== tmn RE20510p in Drosophila melanogaster ==

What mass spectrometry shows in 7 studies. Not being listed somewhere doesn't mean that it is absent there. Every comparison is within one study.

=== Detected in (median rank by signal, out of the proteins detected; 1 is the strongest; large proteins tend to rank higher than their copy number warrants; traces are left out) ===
  prepupa: rank 330 of 6900 (1 study)
  larva: rank 360 of 5100 (2 studies, 270 to 460)
  female reproductive tract: rank 260 of 1700 (1 study)
  head: rank 610 of 5100 (2 studies, 350 to 870)
  flight muscle: rank 450 of 2200 (1 study)

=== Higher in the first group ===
  salm knockdown vs wild type, in indirect flight muscles of adult Drosophila melanogaster: 7.7× (n=2)

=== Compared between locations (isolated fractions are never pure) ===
  jump muscle vs flight muscle, in Drosophila melanogaster: 15× higher (n=2)